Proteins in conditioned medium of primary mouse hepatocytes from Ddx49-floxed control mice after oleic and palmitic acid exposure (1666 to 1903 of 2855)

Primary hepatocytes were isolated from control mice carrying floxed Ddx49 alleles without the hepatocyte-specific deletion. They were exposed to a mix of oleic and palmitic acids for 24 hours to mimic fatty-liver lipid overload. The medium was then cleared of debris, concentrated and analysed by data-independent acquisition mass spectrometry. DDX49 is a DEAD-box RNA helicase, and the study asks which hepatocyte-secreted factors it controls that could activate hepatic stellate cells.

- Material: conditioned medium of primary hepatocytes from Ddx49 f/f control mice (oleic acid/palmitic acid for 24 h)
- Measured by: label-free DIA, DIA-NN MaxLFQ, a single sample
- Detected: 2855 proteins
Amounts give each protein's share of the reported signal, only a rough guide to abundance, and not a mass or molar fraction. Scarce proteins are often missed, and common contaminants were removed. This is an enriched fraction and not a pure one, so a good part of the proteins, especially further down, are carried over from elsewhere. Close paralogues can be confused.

- D17h6s53e (Uncharacterized protein C6orf47 homolog)  19 ppm
- Cdh23 (Cadherin-23)  19 ppm, usual location: cell membrane
- Efhd1/Efhd2 (EF-hand domain-containing protein D1)  19 ppm, usual location: mitochondrion
- Ybx1 (Y-box-binding protein 1)  19 ppm, usual location: cytoplasm and nucleus
- Hacd3 (Very-long-chain (3R)-3-hydroxyacyl-CoA dehydratase 3)  19 ppm, usual location: endoplasmic reticulum
- Acnat1 (Acyl-coenzyme A amino acid N-acyltransferase 1)  19 ppm, usual location: peroxisome
- Tnpo1 (Transportin-1)  19 ppm, usual location: cytoplasm and nucleus
- Ckap5 (Cytoskeleton-associated protein 5)  19 ppm, usual location: cytoplasm and cytoskeleton
- Eif3m (Eukaryotic translation initiation factor 3 subunit M)  18 ppm, usual location: cytoplasm
- Sema4a (Semaphorin-4A)  18 ppm, usual location: cell membrane
- Lrba (Lipopolysaccharide-responsive and beige-like anchor protein)  18 ppm, usual location: cell membrane and endoplasmic reticulum
- Nxf1 (Nuclear RNA export factor 1)  18 ppm, usual location: nucleus and nucleoplasm
- Lypla1 (Acyl-protein thioesterase 1)  18 ppm, usual location: cytoplasm and cell membrane
- Rab5b (Ras-related protein Rab-5B)  18 ppm, usual location: cell membrane and early endosome membrane
- Gng12 (Guanine nucleotide-binding protein G(I)/G(S)/G(O) subunit gamma-12)  18 ppm, usual location: cell membrane
- Proz (Vitamin K-dependent protein Z)  18 ppm, usual location: secreted
- Ero1b (ERO1-like protein beta)  18 ppm, usual location: endoplasmic reticulum
- Cmas (N-acylneuraminate cytidylyltransferase)  18 ppm, usual location: nucleus
- Fuca1 (Tissue alpha-L-fucosidase)  18 ppm, usual location: lysosome
- Dync1li2 (Cytoplasmic dynein 1 light intermediate chain 2)  18 ppm, usual location: cytoplasm and cytoskeleton
- Spag9 (C-Jun-amino-terminal kinase-interacting protein 4)  18 ppm, usual location: cytoplasm and perinuclear region
- Hnrnpl (Heterogeneous nuclear ribonucleoprotein L)  18 ppm, usual location: nucleus and nucleoplasm
- Recql5 (ATP-dependent DNA helicase Q5)  18 ppm, usual location: nucleus and nucleoplasm
- Mcm6 (DNA replication licensing factor MCM6)  18 ppm, usual location: nucleus and chromosome
- Ddx6 (Probable ATP-dependent RNA helicase DDX6)  18 ppm, usual location: cytoplasm and p-body
- Eps8l2 (Epidermal growth factor receptor kinase substrate 8-like protein 2)  18 ppm, usual location: cytoplasm and cell projection
- Nat2 (Arylamine N-acetyltransferase 2)  18 ppm, usual location: cytoplasm
- Mcts1 (Malignant T-cell-amplified sequence 1)  18 ppm, usual location: cytoplasm
- Rock2 (Rho-associated protein kinase 2)  18 ppm, usual location: cytoplasm and cell membrane
- Ddx46 (Probable ATP-dependent RNA helicase DDX46)  18 ppm, usual location: nucleus and cajal body
- Arf1 (ADP-ribosylation factor 1)  18 ppm, usual location: Golgi and synapse
- Rbm17 (Splicing factor 45)  18 ppm, usual location: nucleus
- Ythdf3 (YTH domain-containing family protein 3)  18 ppm, usual location: cytoplasm and cytosol
- Cbr3 (Carbonyl reductase [NADPH] 3)  18 ppm, usual location: cytoplasm
- B4gat1 (Beta-1,4-glucuronyltransferase 1)  18 ppm, usual location: Golgi
- Fggy (FGGY carbohydrate kinase domain-containing protein)  18 ppm
- Efnb1 (Ephrin-B1)  18 ppm, usual location: cell membrane and membrane raft
- Arpc5l (Actin-related protein 2/3 complex subunit 5-like protein)  18 ppm, usual location: cytoplasm and cytoskeleton
- Hmgn5 (High mobility group nucleosome-binding domain-containing protein 5)  18 ppm, usual location: nucleus
- Flii (Protein flightless-1 homolog)  18 ppm, usual location: nucleus and cytoplasm
- Golga5 (Golgin subfamily A member 5)  18 ppm, usual location: Golgi
- Hao2 (2-Hydroxyacid oxidase 2)  18 ppm, usual location: peroxisome
- Sec23b (Protein transport protein Sec23B)  17 ppm, usual location: cytoplasmic vesicle and copii-coated vesicle membrane
- Chp1 (Calcineurin B homologous protein 1)  17 ppm, usual location: nucleus and cytoplasm
- Gyg1 (Glycogenin-1)  17 ppm, usual location: cytoplasm and nucleus
- Srsf10 (Serine/arginine-rich splicing factor 10)  17 ppm, usual location: nucleus
- Ap1g1 (AP-1 complex subunit gamma-1)  17 ppm, usual location: Golgi and cytoplasmic vesicle
- Puf60 (Poly(U)-binding-splicing factor PUF60)  17 ppm, usual location: nucleus
- Srrm2 (Serine/arginine repetitive matrix protein 2)  17 ppm, usual location: nucleus
- Prps1 (Ribose-phosphate pyrophosphokinase 1)  17 ppm
- Cacna2d1 (Voltage-dependent calcium channel subunit alpha-2/delta-1)  17 ppm, usual location: membrane and cell membrane
- Cops6 (COP9 signalosome complex subunit 6)  17 ppm, usual location: cytoplasm and nucleus
- Ap2s1 (AP-2 complex subunit sigma)  17 ppm, usual location: cell membrane and membrane
- Clic4 (Chloride intracellular channel protein 4)  17 ppm, usual location: cytoplasm and cytoskeleton
- Ppp1ca/Ppp1cb/Ppp1cc (Serine/threonine-protein phosphatase PP1-alpha catalytic subunit)  17 ppm, usual location: cytoplasm and nucleus
- Ppme1 (Protein phosphatase methylesterase 1)  17 ppm
- Plaa (Phospholipase A-2-activating protein)  17 ppm, usual location: nucleus and cytoplasm
- Abhd11 (sn-1-specific diacylglycerol lipase ABHD11)  17 ppm, usual location: mitochondrion
- Dctn1 (Dynactin subunit 1)  17 ppm, usual location: cytoplasm and cytoskeleton
- Eif5b (Eukaryotic translation initiation factor 5B)  17 ppm, usual location: cytoplasm
- Parva (Alpha-parvin)  17 ppm, usual location: cell junction and focal adhesion
- Ptbp1 (Polypyrimidine tract-binding protein 1)  17 ppm, usual location: nucleus
- Abcb11 (Bile salt export pump)  17 ppm, usual location: apical cell membrane and recycling endosome membrane
- Bach1 (Transcription regulator protein BACH1)  17 ppm, usual location: nucleus
- Ktn1 (Kinectin)  17 ppm, usual location: endoplasmic reticulum
- Ube2m (NEDD8-conjugating enzyme Ubc12)  17 ppm
- Cul4b (Cullin-4B)  17 ppm, usual location: cytoplasm and nucleus
- Grip1 (Glutamate receptor-interacting protein 1)  17 ppm, usual location: membrane and cytoplasmic vesicle
- Hint2 (Adenosine 5'-monophosphoramidase HINT2)  17 ppm, usual location: mitochondrion
- Mocs2 (Molybdopterin synthase sulfur carrier subunit)  17 ppm, usual location: cytoplasm and cytosol
- Dera (Deoxyribose-phosphate aldolase)  17 ppm, usual location: cytoplasm and cytoplasmic granule
- Phyh (Phytanoyl-CoA dioxygenase, peroxisomal)  17 ppm, usual location: peroxisome
- Atxn10 (Ataxin-10)  17 ppm, usual location: cytoplasm and perinuclear region
- B4galnt1 (Beta-1,4 N-acetylgalactosaminyltransferase 1)  16 ppm, usual location: Golgi
- Poldip2 (Polymerase delta-interacting protein 2)  16 ppm, usual location: mitochondrion and nucleus
- Hnrnpf (Heterogeneous nuclear ribonucleoprotein F)  16 ppm, usual location: nucleus and nucleoplasm
- Ranbp1 (Ran-specific GTPase-activating protein)  16 ppm
- Rwdd1 (RWD domain-containing protein 1)  16 ppm
- Cep76 (Centrosomal protein of 76 kDa)  16 ppm, usual location: cytoplasm and cytoskeleton
- Myh10 (Myosin-10)  16 ppm, usual location: cell projection and lamellipodium
- Napg (Gamma-soluble NSF attachment protein)  16 ppm, usual location: membrane and Golgi
- Arpc1b (Actin-related protein 2/3 complex subunit 1B)  16 ppm, usual location: cytoplasm and cytoskeleton
- QNG1 (Queuosine 5'-phosphate N-glycosylase/hydrolase)  16 ppm
- Pex14 (Peroxisomal membrane protein PEX14)  16 ppm, usual location: peroxisome
- Diaph1 (Protein diaphanous homolog 1)  16 ppm, usual location: cell membrane and cell projection
- Osbp (Oxysterol-binding protein 1)  16 ppm, usual location: cytoplasm and cytosol
- Vbp1 (Prefoldin subunit 3)  16 ppm, usual location: cytoplasm and nucleus
- Snx12 (Sorting nexin-12)  16 ppm, usual location: membrane
- Efemp2 (EGF-containing fibulin-like extracellular matrix protein 2)  16 ppm, usual location: secreted and extracellular space
- Prrc2c (Protein PRRC2C)  16 ppm, usual location: cytoplasm and stress granule
- Pawr (PRKC apoptosis WT1 regulator protein)  16 ppm, usual location: cytoplasm and nucleus
- Rab2a (Ras-related protein Rab-2A)  16 ppm, usual location: endoplasmic reticulum and melanosome
- Rnpep (Aminopeptidase B)  16 ppm, usual location: secreted
- Cyp2c70 (Cytochrome P450 2C70)  16 ppm, usual location: endoplasmic reticulum and microsome membrane
- Trib2 (Tribbles homolog 2)  16 ppm, usual location: cytoplasm and cytoskeleton
- Lonp1 (Lon protease homolog, mitochondrial)  16 ppm, usual location: mitochondrion
- Kif5b (Kinesin-1 heavy chain)  16 ppm, usual location: cytoplasm and cytoskeleton
- Tinagl1 (Tubulointerstitial nephritis antigen-like)  16 ppm, usual location: secreted
- Dnajc2 (DnaJ homolog subfamily C member 2)  16 ppm, usual location: nucleus and cytoplasm
- Hpcal1 (Hippocalcin-like protein 1)  16 ppm, usual location: membrane
- Paip1 (Polyadenylate-binding protein-interacting protein 1)  16 ppm, usual location: cytoplasm
- Faf1 (FAS-associated factor 1)  16 ppm, usual location: nucleus
- Reep3 (Receptor expression-enhancing protein 3)  16 ppm, usual location: endoplasmic reticulum
- Rprd1b (Regulation of nuclear pre-mRNA domain-containing protein 1B)  16 ppm, usual location: nucleus
- Stx12 (Syntaxin-12)  16 ppm, usual location: endosome membrane and Golgi
- Acot3 (Acyl-coenzyme A thioesterase 3)  16 ppm, usual location: peroxisome
- Ppp3r1 (Calcineurin subunit B type 1)  16 ppm, usual location: cytoplasm and cytosol
- Aox2 (Aldehyde oxidase 2)  16 ppm, usual location: cytoplasm
- Vps36 (Vacuolar protein-sorting-associated protein 36)  16 ppm, usual location: cytoplasm and endosome
- Top2b (DNA topoisomerase 2-beta)  16 ppm, usual location: nucleus and nucleolus
- Serpinb6 (Serpin B6)  16 ppm, usual location: cytoplasm
- Bst2 (Bone marrow stromal antigen 2)  16 ppm, usual location: Golgi and cell membrane
- Sdf2 (Stromal cell-derived factor 2)  16 ppm, usual location: secreted
- Ppp4c (Serine/threonine-protein phosphatase 4 catalytic subunit)  15 ppm, usual location: cytoplasm and nucleus
- Triobp (TRIO and F-actin-binding protein)  15 ppm, usual location: nucleus and cytoplasm
- Sptb/Sptbn1 (Spectrin beta chain, erythrocytic)  15 ppm, usual location: cytoplasm and cytoskeleton
- Rab1b (Ras-related protein Rab-1B)  15 ppm, usual location: cytoplasm and membrane
- Csf1 (Macrophage colony-stimulating factor 1)  15 ppm, usual location: cell membrane and secreted
- Psmc6 (26S proteasome regulatory subunit 10B)  15 ppm, usual location: cytoplasm and nucleus
- Arhgef7 (Rho guanine nucleotide exchange factor 7)  15 ppm, usual location: cell junction and focal adhesion
- Ilf2 (Interleukin enhancer-binding factor 2)  15 ppm, usual location: nucleus and nucleolus
- Rexo2 (Oligoribonuclease, mitochondrial)  15 ppm, usual location: mitochondrion and cytoplasm
- Skt (Sickle tail protein)  15 ppm, usual location: cytoplasm and cytoskeleton
- Nags (N-acetylglutamate synthase, mitochondrial)  15 ppm, usual location: mitochondrion
- Ppp6c (Serine/threonine-protein phosphatase 6 catalytic subunit)  15 ppm, usual location: mitochondrion and cytoplasm
- Gpd1l (Glycerol-3-phosphate dehydrogenase 1-like protein)  15 ppm, usual location: cytoplasm
- Ahctf1 (Protein ELYS)  15 ppm, usual location: chromosome and centromere
- Spta1 (Spectrin alpha chain, erythrocytic 1)  15 ppm, usual location: cytoplasm and cytoskeleton
- Txnl4a (Thioredoxin-like protein 4A)  15 ppm, usual location: nucleus
- Nans (N-acetylneuraminate-9-phosphate synthase)  15 ppm, usual location: cytoplasm
- Wfdc2 (WAP four-disulfide core domain protein 2)  15 ppm, usual location: secreted
- Znf207 (BUB3-interacting and GLEBS motif-containing protein ZNF207)  15 ppm, usual location: nucleus and chromosome
- Bckdhb (2-oxoisovalerate dehydrogenase subunit beta, mitochondrial)  15 ppm, usual location: mitochondrion
- UPF0235 (UPF0235 protein C15orf40 homolog)  15 ppm
- Pcnp (PEST proteolytic signal-containing nuclear protein)  15 ppm, usual location: nucleus
- Mpi (Mannose-6-phosphate isomerase)  15 ppm, usual location: cytoplasm
- Pold1 (DNA polymerase delta catalytic subunit)  15 ppm, usual location: nucleus
- Ftl1 (Ferritin light chain 1)  15 ppm, usual location: cytoplasm and cytoplasmic vesicle
- Gpr179 (G-protein coupled receptor 179)  15 ppm, usual location: cell membrane and postsynaptic cell membrane
- Naa50 (N-alpha-acetyltransferase 50)  15 ppm, usual location: cytoplasm and nucleus
- Ap2b1 (AP-2 complex subunit beta)  15 ppm, usual location: cell membrane and membrane
- Cops5 (COP9 signalosome complex subunit 5)  15 ppm, usual location: cytoplasm and cytosol
- Clcc1 (Chloride channel CLIC-like protein 1)  15 ppm, usual location: endoplasmic reticulum
- Abca7 (ATP-binding cassette sub-family A member 7)  15 ppm, usual location: cell membrane and Golgi
- Ubfd1 (Ubiquitin domain-containing protein UBFD1)  15 ppm
- Acot4 (Peroxisomal succinyl-coenzyme A thioesterase)  15 ppm, usual location: peroxisome
- D1Pas1/Ddx3y/Ddx3x (Putative ATP-dependent RNA helicase Pl10)  15 ppm
- Nop2 (28S rRNA (cytosine-C(5))-methyltransferase)  15 ppm, usual location: nucleus and nucleolus
- Tpm2 (Tropomyosin beta chain)  15 ppm, usual location: cytoplasm and cytoskeleton
- Lsm4 (U6 snRNA-associated Sm-like protein LSm4)  15 ppm, usual location: nucleus
- Usp10 (Ubiquitin carboxyl-terminal hydrolase 10)  15 ppm, usual location: cytoplasm and nucleus
- Acsm5 (Acyl-coenzyme A synthetase ACSM5, mitochondrial)  15 ppm, usual location: mitochondrion
- Etnppl (Ethanolamine-phosphate phospho-lyase)  14 ppm, usual location: mitochondrion
- Usp9x (Ubiquitin carboxyl-terminal hydrolase 9X)  14 ppm, usual location: cytoplasm and cytosol
- Adsl (Adenylosuccinate lyase)  14 ppm
- Tor1aip2 (Torsin-1A-interacting protein 2)  14 ppm, usual location: endoplasmic reticulum and nucleus
- Rnf6 (E3 ubiquitin-protein ligase RNF6)  14 ppm, usual location: nucleus and cytoplasm
- Tpmt (Thiopurine S-methyltransferase)  14 ppm, usual location: cytoplasm
- Lyplal1 (Lysophospholipase-like protein 1)  14 ppm, usual location: cytoplasm and cytosol
- Ddx17 (Probable ATP-dependent RNA helicase DDX17)  14 ppm, usual location: nucleus and nucleolus
- Cryl1 (Lambda-crystallin homolog)  14 ppm, usual location: cytoplasm
- Upb1 (Beta-ureidopropionase)  14 ppm, usual location: cytoplasm
- Fmo3 (Flavin-containing monooxygenase 3)  14 ppm, usual location: microsome membrane and endoplasmic reticulum
- Fbln5 (Fibulin-5)  14 ppm, usual location: secreted and extracellular space
- Lyar (Cell growth-regulating nucleolar protein)  14 ppm, usual location: nucleus and nucleolus
- Decr2 (Peroxisomal 2,4-dienoyl-CoA reductase [(3E)-enoyl-CoA-producing])  14 ppm, usual location: peroxisome
- Bles03 (UPF0696 protein C11orf68 homolog)  14 ppm
- Rbmx (RNA-binding motif protein, X chromosome)  14 ppm, usual location: nucleus
- Seh1l (Nucleoporin SEH1)  14 ppm, usual location: chromosome and centromere
- Ap1s1 (AP-1 complex subunit sigma-1A)  14 ppm, usual location: Golgi and cytoplasmic vesicle membrane
- Bcl2l1 (Bcl-2-like protein 1)  14 ppm, usual location: mitochondrion and nucleus
- Ubxn4 (UBX domain-containing protein 4)  14 ppm, usual location: endoplasmic reticulum and nucleus
- Ifi204 (Interferon-activable protein 204)  14 ppm, usual location: nucleus and nucleolus
- Rcc2 (Protein RCC2)  14 ppm, usual location: nucleus and nucleolus
- Robo1 (Roundabout homolog 1)  14 ppm, usual location: cell membrane and cell projection
- Fmo5 (Flavin-containing monooxygenase 5)  14 ppm, usual location: microsome membrane and endoplasmic reticulum
- Edc4 (Enhancer of mRNA-decapping protein 4)  14 ppm, usual location: cytoplasm and p-body
- Lbr (Delta(14)-sterol reductase LBR)  14 ppm, usual location: nucleus and cytoplasm
- Ppef2 (Serine/threonine-protein phosphatase with EF-hands 2)  14 ppm
- Arpin (Arpin)  14 ppm, usual location: cell projection and lamellipodium
- Ubap2l (Ubiquitin-associated protein 2-like)  14 ppm, usual location: nucleus and chromosome
- Snw1 (SNW domain-containing protein 1)  14 ppm, usual location: nucleus
- Pde4dip (Myomegalin)  14 ppm, usual location: cytoplasm and cytoskeleton
- Aldh5a1 (Succinate-semialdehyde dehydrogenase, mitochondrial)  14 ppm, usual location: mitochondrion
- Map3k3 (Mitogen-activated protein kinase kinase kinase 3)  14 ppm
- Nnt (NAD(P) transhydrogenase, mitochondrial)  14 ppm, usual location: mitochondrion
- Irf3 (Interferon regulatory factor 3)  13 ppm, usual location: cytoplasm and nucleus
- Atrx (Transcriptional regulator ATRX)  13 ppm, usual location: nucleus and chromosome
- Pex7 (Peroxisomal targeting signal 2 receptor)  13 ppm, usual location: cytoplasm and cytosol
- Tbl2 (Transducin beta-like protein 2)  13 ppm
- Sumf2 (Inactive C-alpha-formylglycine-generating enzyme 2)  13 ppm, usual location: endoplasmic reticulum
- Nipbl (Nipped-B-like protein)  13 ppm, usual location: nucleus and chromosome
- Baat (Bile acid-CoA:amino acid N-acyltransferase)  13 ppm, usual location: cytoplasm and cytosol
- Akr1b1 (Aldo-keto reductase family 1 member B1)  13 ppm, usual location: cytoplasm
- Eif4a3 (Eukaryotic initiation factor 4A-III)  13 ppm, usual location: nucleus and cytoplasm
- Brox (BRO1 domain-containing protein BROX)  13 ppm, usual location: nucleus
- Kcns1 (Delayed-rectifier potassium channel regulatory subunit KCNS1)  13 ppm, usual location: cell membrane
- Sorbs1 (Sorbin and SH3 domain-containing protein 1)  13 ppm, usual location: cell junction and adherens junction
- Cdc73 (Parafibromin)  13 ppm, usual location: nucleus
- Iba57 (Iron-sulfur cluster assembly factor IBA57, mitochondrial)  13 ppm, usual location: mitochondrion
- Phb2 (Prohibitin-2)  13 ppm, usual location: mitochondrion and cytoplasm
- Cdk5rap3 (CDK5 regulatory subunit-associated protein 3)  13 ppm, usual location: endoplasmic reticulum and cytoplasm
- Cpsf6 (Cleavage and polyadenylation specificity factor subunit 6)  13 ppm, usual location: nucleus and nucleoplasm
- Tgm4 (Protein-glutamine gamma-glutamyltransferase 4)  13 ppm, usual location: secreted
- Alpk2 (Alpha-protein kinase 2)  13 ppm, usual location: basolateral cell membrane
- Cstf2/Cstf2t (Cleavage stimulation factor subunit 2)  13 ppm, usual location: nucleus
- Xylb (Xylulose kinase)  13 ppm
- Ptma (Prothymosin alpha)  13 ppm, usual location: nucleus
- Apmap (Adipocyte plasma membrane-associated protein)  13 ppm, usual location: membrane
- Tbc1d15 (TBC1 domain family member 15)  13 ppm, usual location: cytoplasm
- Srp9 (Signal recognition particle 9 kDa protein)  13 ppm, usual location: cytoplasm
- Gusb (Beta-glucuronidase)  13 ppm, usual location: lysosome and endoplasmic reticulum
- Khdrbs2 (KH domain-containing, RNA-binding, signal transduction-associated protein 2)  13 ppm, usual location: nucleus
- Mybbp1a (Myb-binding protein 1A)  13 ppm, usual location: nucleus and nucleolus
- Rbbp7 (Histone-binding protein RBBP7)  13 ppm, usual location: nucleus
- Stab1 (Stabilin-1)  13 ppm, usual location: membrane
- Dhx9 (ATP-dependent RNA helicase A)  13 ppm, usual location: nucleus and nucleoplasm
- Ifnar2 (Interferon alpha/beta receptor 2)  13 ppm, usual location: cell membrane and secreted
- Bhmt2 (S-methylmethionine--homocysteine S-methyltransferase BHMT2)  13 ppm
- Mtarc2 (Mitochondrial amidoxime reducing component 2)  13 ppm, usual location: mitochondrion and peroxisome
- Pycr3 (Pyrroline-5-carboxylate reductase 3)  13 ppm, usual location: cytoplasm
- Srp54 (Signal recognition particle subunit SRP54)  13 ppm, usual location: nucleus and cytoplasm
- Mgat2 (Alpha-1,6-mannosyl-glycoprotein 2-beta-N-acetylglucosaminyltransferase)  13 ppm, usual location: Golgi
- Ep300 (Histone acetyltransferase p300)  13 ppm, usual location: cytoplasm and nucleus
- Tpk1 (Thiamine pyrophosphokinase 1)  13 ppm
- Ctps1 (CTP synthase 1)  13 ppm, usual location: cytoplasm and cytosol
- Samhd1 (Deoxynucleoside triphosphate triphosphohydrolase SAMHD1)  13 ppm, usual location: nucleus and chromosome
- Purb (Transcriptional regulator protein Pur-beta)  13 ppm, usual location: nucleus
- Phyhd1 (Phytanoyl-CoA dioxygenase domain-containing protein 1)  13 ppm
- Dglucy (D-glutamate cyclase, mitochondrial)  13 ppm, usual location: mitochondrion
- Pcolce (Procollagen C-endopeptidase enhancer 1)  13 ppm, usual location: secreted
- Scpep1 (Retinoid-inducible serine carboxypeptidase)  13 ppm, usual location: secreted
- Cd5l (CD5 antigen-like)  13 ppm, usual location: secreted and cytoplasm
- Nmi (N-myc-interactor)  13 ppm, usual location: cytoplasm and nucleus
- Dnah17 (Dynein axonemal heavy chain 17)  12 ppm, usual location: cytoplasm and cytoskeleton
- Rab5c/Rab5b/Rab5a (Ras-related protein Rab-5C)  12 ppm, usual location: cell membrane and early endosome membrane
- Chd4 (Chromodomain-helicase-DNA-binding protein 4)  12 ppm, usual location: nucleus and cytoplasm
- Sult2a1 (Sulfotransferase 2A1)  12 ppm, usual location: cytoplasm